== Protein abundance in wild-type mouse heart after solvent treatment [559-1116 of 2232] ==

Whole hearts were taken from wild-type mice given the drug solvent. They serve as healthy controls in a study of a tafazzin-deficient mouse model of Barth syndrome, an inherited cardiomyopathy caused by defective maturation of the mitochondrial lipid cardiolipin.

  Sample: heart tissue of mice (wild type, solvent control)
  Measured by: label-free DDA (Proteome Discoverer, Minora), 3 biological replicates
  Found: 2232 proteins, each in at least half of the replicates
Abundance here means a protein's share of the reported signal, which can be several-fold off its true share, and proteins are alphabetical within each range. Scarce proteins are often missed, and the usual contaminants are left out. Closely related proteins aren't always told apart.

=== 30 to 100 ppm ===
  Aamdc
  Abhd11
  Ablim1
  Acad8
  Acad9
  Acadsb
  Actn1
  Acyp1
  Adh5
  Adk
  Adprhl1
  Afm
  Agl
  Ahnak2
  Aimp1
  Akr7a2
  Akt1s1
  Anxa3
  Apobec2
  Aqp1
  Arhgdia
  Arpc5
  Arpc5l
  Asph
  Asrgl1
  Atad1
  Atp5if1
  Atp5pf
  Atp6v1e1
  Bag2
  Bckdha
  Bgn
  Bin2
  Bola3
  Bphl
  Btf3l4
  Bzw2
  Ca1
  Capns1
  Caprin1
  Capza2
  Capzb
  Cat
  Cav2
  Cbr3
  Cbr4
  Cbx3
  Ccdc51
  Cct2
  Cct3
  Cct4
  Cct6a
  Cct8
  Cd300lg
  Cd34
  Cd47
  Cd81
  Cd9
  Cd93
  Cdc37
  Ces1d
  Cfh
  Cfi
  Chchd4
  Chchd6
  Ciapin1
  Cisd3
  Clint1
  Cltb
  Cltc
  Clybl
  Cmpk1
  Cnn1
  Cnn2
  Coa3
  Col18a1
  Col4a2
  Coq3
  Coq5
  Cox17
  Cox19
  Cox20
  Cp
  Cpn2
  Cpped1
  Ctnnd1
  Dbi
  Ddah2
  Ddb1
  Ddx1
  Dnaja2
  Dnm1l
  Dsc2
  Dsp
  Dst
  Dstn
  Dusp3
  Dynll2
  Eef1g
  Egfr
  Eif3a
  Eif3j1
  Eif4b
  Eif4h
  Eif5
  Emd
  Erp29
  Erp44
  Etfrf1
  Ethe1
  Fahd1
  Fblim1
  Fetub
  Fgf1
  Fgg
  Fis1
  Fkbp1a
  Flot2
  Fubp1
  Fxn
  G3bp1
  Gadd45gip1
  Gfer
  Gimap4
  Gk
  Glrx3
  Glrx5
  Golga2
  Gp5
  Gpd1
  Gpx4
  Grsf1
  Gsta4
  Gtf2f2
  H1-3
  H2az1
  Hars1
  Hccs
  Hdgf
  Hebp1
  Hmgcl
  Hnrnpa3
  Hnrnpab
  Hnrnpd
  Hnrnpf
  Hnrnpu
  Hrg
  Hscb
  Hsd17b8
  Hspb2
  Iars2
  Ighm
  Igkc
  Igkv5-39
  Ipo5
  Isca2
  Itga1
  Itga7
  Jam3
  Khsrp
  Kif5b
  Kyat3
  Lama4
  Lamp1
  Lamp2
  Lasp1
  Lman2
  Lmo7
  Lmod2
  Lpl
  Lrg1
  Lrpap1
  Lsmem2
  Ly6c1
  Lypla1
  Lyrm4
  Lzic
  M6pr
  Manf
  Mapre1
  Mapt
  Mavs
  Mcam
  Mccc2
  Mcee
  Mdp1
  Mff
  Mia3
  Mif
  Mix23
  Mmut
  Mpi
  Mrpl12
  Mrpl40
  Mrpl41
  Mrpl43
  Mrpl58
  Mrps22
  Mrps31
  Mt-Cyb
  Mtfp1
  Mtfr1l
  Mtnd4
  Mtnd5
  Mtpn
  Mtres1
  Mtx1
  Mtx2
  Myh9
  Myl1
  Myl12b
  Myl4
  Myl9
  Myo1c
  Myzap
  Nap1l1
  Naxe
  Nceh1
  Ndufa11
  Ndufa3
  Ndufb2
  Nherf2
  Nid2
  Nme1
  Nol3
  Npepps
  Npm1
  Nsfl1c
  Nucb1
  Nudc
  Nudt8
  Nutf2
  Oat
  Obscn
  Ogn
  Ola1
  Otub1
  Paics
  Pam16
  Pcbp1
  Pdcd5
  Pdk2
  Perm1
  Pf4
  Pfn1
  Pgrmc1
  Pgrmc2
  Phpt1
  Pkp2
  Plin2
  Plin5
  Pln
  Plpbp
  Pmpca
  Ppa1
  Ppib
  Ppid
  Ppm1b
  Ppp1r12a
  Ppp1r12c
  Ppp1r7
  Prelp
  Prune2
  Psma1
  Psma3
  Psma7
  Psmc1
  Psmc4
  Psmc6
  Psmd2
  Psmd3
  Psmd4
  Psmd9
  Ptgr2
  Ptgr3
  Ptpn11
  Pura
  Qki
  Rab7a
  Ran
  Ranbp1
  Rexo2
  Rhoa
  Rmdn1
  Rnh1
  Rpl22
  Rplp0
  Rplp1
  Rps10
  Rps17
  Rps18-ps5
  Rps20
  Rps21
  Rps28
  Rps3
  Rps3a
  Rras
  Rsu1
  Rtn2
  RTRAF
  S100a10
  Sarnp
  Sco1
  Sdhd
  Serpinb6
  Serpinf2
  Serpinh1
  Set
  Sf3b2
  Sgcb
  Sgcd
  Sgta
  Sh3bgr
  Sh3glb1
  Skp1
  Slc16a1
  Slc4a1
  Snap23
  Snx1
  Snx3
  Sorbs1
  Sri
  Srsf2
  Sspn
  Ssr1
  Stx12
  Stx4
  Stx7
  Sumo2
  Svil
  Sync
  Synpo2l
  Tacc2
  Taco1
  Tfrc
  Thbs1
  Timm10
  Timm13
  Timm44
  Timm9
  Tln2
  Tmem65
  Tmod3
  Tmpo
  Tns1
  Tom1l2
  Tomm20
  Tomm22
  Tor1aip1
  Tpd52l2
  Tpm2
  Tpm3
  Tpm3-rs7
  Tpp1
  Tppp3
  Tpr
  Trdn
  Trim55
  Trip10
  Tsfm
  Txndc17
  Ubap2l
  Ubxn6
  Uchl1
  Uchl3
  Ugp2
  Uqcc2
  Usp5
  Vps35
  Vtn
  Ybx1
  Ywhab
  Ywhah
  Ywhaq
  Zyx

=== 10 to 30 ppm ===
  Abcb8
  Acin1
  Acp1
  Acta1
  Adss1
  Ahcy
  Akap12
  Akr1b10
  Api5
  Arf3
  Arl6ip5
  Blvrb
  Bnip1
  Bnip3
  Bpgm
  Ca14
  Camk1
  Cavin3
  Cd200
  Cd38
  Cdh5
  Cdnf
  Cdv3
  Chchd7
  Chmp1a
  Clic1
  Clic5
  Clpp
  Cnbp
  Cnpy2
  Cops8
  Coq10a
  Coq6
  Cox6a1
  Cr1l
  Crip1
  Cspg4
  Czib
  Denr
  Dglucy
  Dnajc19
  Dnajc28
  Dnajc5
  Dpt
  Dync1h1
  Echdc2
  Echdc3
  Eef1a1
  Eif3k
  Eif4g1
  Eloc
  Eno2
  Erh
  Esd
  Fadd
  Fam210a
  Fundc2
  Gcdh
  Gcsh
  Gdi2
  Gfm1
  Gm56451
  Gnai2
  Gnas
  Golgb1
  Gpd1l
  Grb2
  Grhpr
  Gsn
  H1-1
  H2-L
  Hhatl
  Hivep3
  Hnrnpm
  Hook3
  Icam2
  Igf2r
  Ighg2c
  Itga2b
  Klc4
  Klhl41
  Lamtor1
  Lin7c
  Lrrc59
  Macf1
  Marcks
  Me1
  Me3
  Mgst3
  Mlycd
  Mrpl46
  Mrpl49
  Mrps23
  Mrps6
  Msra
  Msrb3
  Mtco1
  Mtdh
  Mtnd1
  Nadk2
  Napa
  Napg
  Ncam1
  Nfs1
  Numa1
  Palm
  Pbxip1
  Pcbd2
  Pcm1
  Pcyt1a
  Pex14
  Pfdn2
  Pgm5
  Pin1
  Pls3
  Pm20d2
  Pmm2
  Ppbp
  Ppm1a
  Ppp1r14c
  Ppp2ca
  Psma4
  Psma6
  Psmb1
  Psmb6
  Psmd13
  Pts
  Qdpr
  Rab14
  Rac1
  Rack1
  Rbpms
  Rcsd1
  Rilp
  Rnf114
  Rpl10a
  Rpl12
  Rpl13
  Rpl18a
  Rpl6
  Rpl7
  Rps13
  Rps16
  Rps2
  Rps4x
  Rps9
  Rtn4ip1
  Serpina6
  Serping1
  Sh3bgrl
  Sh3glb2
  Shmt2
  Sirt5
  Slc44a2
  Smtn
  Snx5
  Srsf7
  Stk24
  Synj2bp
  Tcp1
  Thy1
  Tmed9
  Tmod4
  Tmx1
  Tmx4
  Tnfaip8
  Tnks1bp1
  Tomm5
  Trappc3
  Trim54
  Tst
  Tubb5
  Txndc5
  Txnl1
  Ube2d3
  Ube2k
  Ube2m
  Ubl4a
  Ubxn1
  Unc45b
  Vti1b
  Wasf2
  Ybx3